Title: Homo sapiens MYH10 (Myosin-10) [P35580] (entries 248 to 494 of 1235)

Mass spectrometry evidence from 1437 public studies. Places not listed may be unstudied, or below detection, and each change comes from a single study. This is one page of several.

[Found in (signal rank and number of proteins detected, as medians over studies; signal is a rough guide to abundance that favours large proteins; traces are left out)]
- A1847 cells [no. 250 of 4400 (1 study)]
- mesenchymal stem cells [no. 260 of 4800 (4 studies, 190 to 340)]
- HFF-1 cells (Homo sapiens with Human betaherpesvirus 5) [no. 270 of 5100 (1 study)]
- PNT1A cells [no. 280 of 5300 (1 study)]
- thyroid gland [no. 250 of 4100 (2 studies, 160 to 330)]
- alveoli [no. 140 of 1400 (1 study)]
- H1299 cells [no. 330 of 7300 (3 studies, 320 to 1000)]
- Jurkat cells [no. 270 of 5000 (18 studies, middle half 210 to 820)]
- pericytes [no. 310 of 6500 (1 study)]
- H4 cells [no. 280 of 5100 (1 study)]
- bone marrow mesenchymal stem cells [no. 250 of 4000 (3 studies, 200 to 720)]
- spleen [no. 220 of 3200 (1 study)]
- NCI-H838 cells [no. 220 of 3100 (1 study)]
- OCI-Ly1 cells [no. 350 of 7900 (1 study)]
- LUHMES cells [no. 270 of 4700 (2 studies, 56 to 490)]
- Caco-2 cells (Homo sapiens with Severe acute respiratory syndrome coronavirus 2) [no. 280 of 5100 (4 studies, 170 to 420)]
- CCRF-CEM cells [no. 240 of 3600 (1 study)]
- P12-ICHIKAWA cells [no. 230 of 3300 (1 study)]
- HAP1 cells [no. 340 of 7100 (11 studies, middle half 130 to 460)]
- glioblastoma tumor [no. 230 of 3100 (1 study)]
- iPSC-derived midbrain progenitor cells [no. 340 of 6700 (1 study)]
- brown adipocytes [no. 230 of 3100 (1 study)]
- nasal mucosa [no. 200 of 2400 (2 studies, 80 to 330)]
- T24 cells [no. 270 of 4400 (4 studies, 36 to 1300)]
- 1411H cells [no. 190 of 2100 (1 study)]
- hESC-derived organoids [no. 350 of 7200 (1 study)]
- bladder cancer cell lines [no. 290 of 4900 (1 study)]
- MNT-1 cells [no. 320 of 5800 (2 studies, 150 to 480)]
- trophectoderm stem cells [no. 230 of 3000 (1 study)]
- brain organoids (Homo sapiens with Oropouche virus) [no. 300 of 5200 (1 study)]
- GAMG cells [no. 350 of 7000 (2 studies, 230 to 470)]
- endothelial colony forming cells [no. 380 of 8300 (1 study)]
- MDA-MB-468 cells [no. 320 of 5600 (5 studies, 250 to 790)]
- ovary [no. 260 of 3600 (2 studies)]
- ERα-CALUX cells [no. 300 of 4700 (1 study)]
- A549 cells (Homo sapiens with Simian adenovirus Y25 with Severe acute respiratory syndrome coronavirus 2) [no. 350 of 6400 (1 study)]
- medulloblastoma tumor [no. 400 of 8300 (1 study)]
- metastatic pancreatic ductal adenocarcinoma tumor [no. 360 of 7000 (1 study)]
- NBL-S cells [no. 280 of 3900 (1 study)]
- HEK293T cells [no. 300 of 4700 (48 studies, middle half 140 to 500)]
- testicular peritubular cells [no. 150 of 1200 (1 study)]
- gastric tumor tissue immune cells [no. 180 of 1600 (1 study)]
- left atrium [no. 330 of 5300 (1 study)]
- OKF6/TERT1 cells [no. 290 of 4100 (1 study)]
- OMM2.3 cells [no. 260 of 3300 (1 study)]
- pluripotent stem cells [no. 340 of 5600 (1 study)]
- visceral adipose tissue [no. 220 of 2400 (2 studies, 190 to 260)]
- CHP-212 cells [no. 200 of 1900 (1 study)]
- OECM-1 cells [no. 380 of 6700 (1 study)]
- double-positive cells [no. 350 of 5800 (1 study)]
- gastric tumor stroma [no. 180 of 1500 (1 study)]
- placenta barrier model [no. 390 of 7000 (1 study)]
- kidney [no. 240 of 2700 (8 studies, middle half 120 to 290)]
- PANC-1 and stellate cell co-culture [no. 220 of 2200 (1 study)]
- A549 cells (Homo sapiens with Influenza B virus) [no. 350 of 5300 (1 study)]
- SNU-387 cells [no. 380 of 6300 (2 studies, 300 to 460)]
- bone marrow mesenchymal stromal cells [no. 330 of 4800 (2 studies, 230 to 440)]
- SEM cells [no. 440 of 8100 (1 study)]
- NCI-H1650 cells [no. 280 of 3300 (1 study)]
- BeWo b30 cells [no. 310 of 4000 (1 study)]
- cardiac microtissue [no. 280 of 3300 (1 study)]
- SUIT-2.028 cells [no. 210 of 1700 (1 study)]
- hTERT RPE-1 cells [no. 420 of 7100 (3 studies, 78 to 900)]
- SU.86.86 cells [no. 450 of 7900 (1 study)]
- NLF cells [no. 300 of 3600 (1 study)]
- HCC827 cells [no. 340 of 4500 (2 studies, 130 to 550)]
- A549 cells (Homo sapiens with Severe acute respiratory syndrome coronavirus 2) [no. 320 of 4100 (4 studies, 61 to 810)]
- SW620 cells [no. 360 of 5000 (6 studies, 180 to 1100)]
- tumor pericytes [no. 380 of 5600 (1 study)]
- Huh7 xenograft tumor (Homo sapiens with Mus musculus) [no. 340 of 4400 (1 study)]
- LNCaP cells [no. 360 of 5000 (8 studies, middle half 140 to 1000)]
- Hs68 cells [no. 180 of 1200 (1 study)]
- HBEC3-KT cells [no. 360 of 4600 (1 study)]
- astrocytes [no. 330 of 4000 (3 studies, 90 to 690)]
- breast [no. 250 of 2300 (6 studies, 140 to 1200)]
- RD cells [no. 470 of 7700 (2 studies, 220 to 710)]
- white matter [no. 240 of 2000 (6 studies, 40 to 890)]
- N/TERT keratinocytes [no. 370 of 4700 (1 study)]
- glomeruli [no. 320 of 3400 (2 studies, 270 to 360)]
- HEK293T cells (Homo sapiens with Human immunodeficiency virus 2) [no. 160 of 820 (1 study)]
- cerebral cortex [no. 370 of 4600 (6 studies, 34 to 850)]
- WPMY-1 cells [no. 300 of 3100 (1 study)]
- HUVEC [no. 430 of 6000 (7 studies, 130 to 1200)]
- seminal vesicle [no. 240 of 1800 (1 study)]
- HaCaT cells [no. 510 of 8400 (3 studies, 85 to 1600)]
- differentiated SH-SY5Y cells [no. 200 of 1300 (1 study)]
- high-grade glioma [no. 330 of 3500 (2 studies, 310 to 350)]
- cardiac organoids [no. 320 of 3400 (1 study)]
- BJ-5ta cells [no. 450 of 6400 (1 study)]
- U2OS cells [no. 390 of 4800 (20 studies, middle half 210 to 890)]
- iPSC-derived cardiomyocyte differentiation culture [no. 370 of 4400 (1 study)]
- exocrine pancreas parenchyma [no. 280 of 2500 (1 study)]
- lung adenocarcinoma [no. 390 of 4800 (2 studies, 190 to 590)]
- OMM2.5 cells [no. 330 of 3400 (1 study)]
- A549 cells [no. 450 of 6200 (30 studies, middle half 300 to 810)]
- olfactory mucosa [no. 340 of 3300 (1 study)]
- subcutaneous adipose tissue [no. 370 of 3900 (3 studies, 310 to 950)]
- urothelial tumor cells [no. 360 of 3700 (1 study)]
- frontal lobe [no. 320 of 3000 (1 study)]
- neurons [no. 450 of 5800 (1 study)]
- A375 cells [no. 450 of 5800 (15 studies, middle half 190 to 660)]
- bronchial epithelial cells (Homo sapiens with Severe acute respiratory syndrome-related coronavirus) [no. 440 of 5400 (1 study)]
- HEK293 cells [no. 430 of 5100 (49 studies, middle half 190 to 610)]
- SK-MEL-2 cells [no. 490 of 6600 (1 study)]
- RPTEC/TERT1 cells [no. 350 of 3300 (2 studies, 320 to 390)]
- SK-MEL-239 cells [no. 420 of 4700 (1 study)]
- HEK293 Flp-In cells [no. 560 of 8400 (1 study)]
- blood outgrowth endothelial cells [no. 570 of 8300 (1 study)]
- cardiac endothelial cells [no. 570 of 8400 (1 study)]
- pancreatic stellate cells [no. 320 of 2600 (2 studies, 85 to 560)]
- temporal artery [no. 410 of 4200 (1 study)]
- SiHa cells [no. 240 of 1400 (1 study)]
- WM-266-4 cells [no. 310 of 2500 (1 study)]
- pancreatic cancer cells [no. 500 of 6300 (3 studies, 240 to 3100)]
- pancreatic cancer cell lines [no. 380 of 3500 (1 study)]
- CD4+ T cells [no. 560 of 7700 (2 studies, 180 to 950)]
- prostate tumor xenograft [no. 250 of 1500 (1 study)]
- umbilical vein endothelial cells [no. 420 of 4100 (6 studies, 100 to 1600)]
- HepG2 cells [no. 500 of 6000 (20 studies, middle half 180 to 670)]
- ACHN cells [no. 380 of 3400 (1 study)]
- A2780 cells [no. 510 of 6100 (4 studies, 230 to 640)]
- frontal cortex [no. 390 of 3500 (6 studies, 79 to 2300)]
- K562 cells [no. 510 of 5900 (24 studies, middle half 180 to 720)]
- muscle-tendon tissue [no. 360 of 3000 (1 study)]
- ReN-derived astrocytes [no. 320 of 2300 (1 study)]
- heart [no. 390 of 3500 (4 studies, 120 to 830)]
- HUVEC-CS cells [no. 510 of 5900 (1 study)]
- VCaP cells [no. 530 of 6300 (2 studies, 100 to 960)]
- dental pulp stem cells [no. 440 of 4400 (1 study)]
- bronchial epithelial cells (Homo sapiens with Severe acute respiratory syndrome coronavirus 2) [no. 490 of 5400 (1 study)]
- enteroids [no. 540 of 6300 (1 study)]
- IGROV1 cells [no. 480 of 5200 (1 study)]
- HFF-1 cells (Homo sapiens with Monkeypox virus) [no. 370 of 3000 (1 study)]
- Flp-In 293 cells [no. 600 of 7700 (1 study)]
- UM-UC-3 cells [no. 440 of 4100 (2 studies, 430 to 450)]
- 3D bone model [no. 400 of 3300 (1 study)]
- MIA PaCa-2 cells [no. 490 of 5100 (11 studies, middle half 290 to 900)]
- bone marrow stromal stem cells [no. 420 of 3700 (1 study)]
- A549 cells (Homo sapiens with Influenza A virus) [no. 580 of 7100 (4 studies, 400 to 1100)]
- intestinal epithelial cell monolayers [no. 510 of 5500 (1 study)]
- BT12 cells [no. 340 of 2400 (1 study)]
- HEK293T cells (Homo sapiens with Severe acute respiratory syndrome coronavirus 2) [no. 500 of 5200 (1 study)]
- occipital artery [no. 460 of 4200 (1 study)]
- glioblastoma stem cells [no. 380 of 2900 (2 studies, 350 to 420)]
- Huh7 cells [no. 570 of 6500 (14 studies, middle half 290 to 1200)]
- C-33 A cells [no. 260 of 1400 (1 study)]
- Caco-2 cells [no. 500 of 4900 (6 studies, 180 to 850)]
- prostate [no. 360 of 2500 (4 studies, 210 to 1700)]
- aortic endothelial cells [no. 570 of 6100 (2 studies, 170 to 960)]
- BE(2)-C cells [no. 540 of 5400 (2 studies, 400 to 670)]
- cholangiocytes [no. 640 of 7500 (1 study)]
- meninges [no. 390 of 2800 (2 studies, 300 to 470)]
- retina [no. 470 of 4100 (2 studies, 250 to 700)]
- iPSC-derived dopaminergic neurons [no. 700 of 8800 (1 study)]
- WaGa cells (Homo sapiens with Merkel cell polyomavirus) [no. 480 of 4200 (1 study)]
- glioblastoma [no. 440 of 3400 (8 studies, middle half 330 to 750)]
- choroid plexus organoids [no. 610 of 6300 (1 study)]
- Ishikawa cells [no. 560 of 5400 (2 studies, 46 to 1100)]
- anus [no. 390 of 2600 (1 study)]
- mammary gland [no. 240 of 950 (1 study)]
- skeletal muscle organoids [no. 230 of 920 (1 study)]
- neuroblastoma cells [no. 400 of 2700 (2 studies, 390 to 410)]
- THP-1 macrophages [no. 570 of 5500 (3 studies, 320 to 3600)]
- liver endothelial cells [no. 710 of 8400 (1 study)]
- mature scar [no. 290 of 1400 (1 study)]
- LX-2 cells [no. 660 of 7300 (2 studies, 420 to 910)]
- SK-N-BE(2) cells [no. 630 of 6600 (2 studies, 110 to 1200)]
- MEG-01 cells [no. 670 of 7300 (2 studies, 270 to 1100)]
- peritoneum [no. 140 of 320 (1 study)]
- granulosa cells [no. 500 of 4000 (4 studies, 180 to 830)]
- stem cell-derived islets [no. 540 of 4700 (1 study)]
- differentiated neurons [no. 450 of 3200 (1 study)]
- C3A cells [no. 470 of 3400 (1 study)]
- LN-229 cells [no. 360 of 2000 (2 studies, 170 to 540)]
- LGG275 astrocytoma cells [no. 590 of 5300 (1 study)]
- D283 Med cells [no. 800 of 9600 (1 study)]
- myospheres [no. 400 of 2500 (1 study)]
- organotypic epidermis [no. 670 of 6700 (1 study)]
- limbal epithelial stem cells [no. 530 of 4100 (1 study)]
- macrophages [no. 500 of 3600 (2 studies, 230 to 760)]
- liver spheroids [no. 500 of 3600 (2 studies, 140 to 860)]
- glioma stem cells [no. 700 of 7000 (3 studies, 370 to 1200)]
- temporal cortex [no. 580 of 4800 (2 studies, 550 to 600)]
- UMRC-2 cells [no. 410 of 2400 (1 study)]
- SKOV3-IP1 cells [no. 670 of 6300 (1 study)]
- NCI-H1975 cells [no. 620 of 5500 (2 studies, 380 to 860)]
- U251 cells [no. 620 of 5400 (3 studies, 220 to 860)]
- HFE cells [no. 340 of 1700 (1 study)]
- skin fibroblasts [no. 530 of 3900 (10 studies, middle half 270 to 870)]
- liver [no. 590 of 4700 (20 studies, middle half 390 to 830)]
- foreskin fibroblasts [no. 470 of 3000 (3 studies, 92 to 660)]
- skin [no. 520 of 3600 (8 studies, middle half 410 to 1100)]
- endometrium [no. 550 of 4000 (1 study)]
- embryo [no. 300 of 1200 (1 study)]
- MO3.13 cells [no. 380 of 1800 (4 studies, 160 to 710)]
- left ventricle myocardium [no. 470 of 2800 (1 study)]
- Huh1 cells [no. 670 of 5900 (2 studies, 520 to 830)]
- lung alveoli [no. 360 of 1700 (1 study)]
- induced hepatocytes [no. 680 of 5900 (1 study)]
- pancreatic tumor epithelium [no. 500 of 3200 (1 study)]
- gastric tumor tissue [no. 340 of 1500 (1 study)]
- epithelium overlying fibroblastic foci [no. 450 of 2500 (1 study)]
- KGN cells [no. 570 of 4100 (3 studies, 320 to 1300)]
- dorsal subventricular zone [no. 250 of 770 (1 study)]
- chorionic villus [no. 240 of 680 (1 study)]
- MCF10A cells [no. 530 of 3400 (11 studies, middle half 310 to 940)]
- HMC3 cells [no. 830 of 8100 (2 studies, 420 to 1200)]
- brain endothelial cells [no. 850 of 8500 (1 study)]
- HCT116 cells [no. 670 of 5300 (33 studies, middle half 500 to 1000)]
- kidney endothelial cells [no. 860 of 8500 (1 study)]
- left ventricle [no. 700 of 5600 (4 studies, 580 to 1000)]
- lymph node perfusate [no. 360 of 1500 (1 study)]
- honeycomb cyst airway [no. 560 of 3500 (1 study)]
- breast tumor [no. 570 of 3700 (8 studies, middle half 350 to 770)]
- anterior lens capsule [no. 700 of 5500 (1 study)]
- adipocytes [no. 580 of 3700 (2 studies, 370 to 790)]
- N/TERT-1 keratinocytes [no. 790 of 6900 (1 study)]
- GP2d cells [no. 750 of 6200 (1 study)]
- MelJuSo cells [no. 680 of 5000 (2 studies, 460 to 890)]
- skin tumor [no. 770 of 6500 (1 study)]
- RPE1 cells [no. 520 of 3000 (6 studies, 310 to 820)]
- Ewing sarcoma cells [no. 820 of 7300 (1 study)]
- A549-ACE2 cells (Homo sapiens with Severe acute respiratory syndrome coronavirus 2) [no. 730 of 5700 (3 studies, 280 to 1500)]
- RH36 cells [no. 630 of 4300 (1 study)]
- iPSC-derived midbrain dopaminergic neurons [no. 800 of 6800 (2 studies, 390 to 1200)]
- OVCAR-8 cells [no. 750 of 6000 (3 studies, 110 to 1200)]
- 143B cells [no. 650 of 4500 (1 study)]
- mammary epithelial and breast cancer cell lines [no. 640 of 4300 (1 study)]
- RERF-LC-KJ cells [no. 560 of 3300 (1 study)]
- cerebellar cortex [no. 330 of 1100 (2 studies, 280 to 370)]
- ventricular zone [no. 490 of 2600 (1 study)]
- HT-29 cells [no. 890 of 8300 (4 studies, 210 to 2100)]
- myoblasts (Homo sapiens with Zika virus) [no. 560 of 3300 (1 study)]
- MKN45 cells [no. 480 of 2400 (1 study)]
- giant cell tumor of bone cells [no. 820 of 7000 (1 study)]
- pancreatic islets [no. 670 of 4700 (3 studies, 250 to 970)]
- HK-2 cells [no. 670 of 4600 (2 studies, 500 to 840)]
- SUIT-2 cells [no. 490 of 2500 (1 study)]
- outer annulus fibrosus [no. 380 of 1500 (1 study)]
- hepatocytes [no. 590 of 3500 (7 studies, 420 to 1600)]
- SW480 cells [no. 800 of 6500 (9 studies, middle half 380 to 2700)]
- BT-20 cells [no. 770 of 6000 (2 studies, 82 to 1500)]
- heart left ventricle [no. 560 of 3100 (5 studies, 370 to 1500)]
- QBI-293 cells [no. 840 of 7000 (1 study)]
- 2102Ep cells [no. 570 of 3200 (1 study)]
- lateral ganglionic eminence [no. 280 of 770 (1 study)]
- H4 neuroglioma cells [no. 610 of 3500 (1 study)]